Os03g0116500 Os03g0116500 protein in Oryza sativa

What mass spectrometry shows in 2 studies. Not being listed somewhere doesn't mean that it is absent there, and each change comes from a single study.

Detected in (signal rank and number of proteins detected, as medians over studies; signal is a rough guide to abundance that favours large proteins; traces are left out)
- seed  #1100 of 6000 (1 study)
- leaf  #1900 of 7700 (2 studies, 1600 to 2100)

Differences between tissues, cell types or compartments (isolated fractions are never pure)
- seed vs leaf — Oryza sativa — 2.4-fold higher (n=3)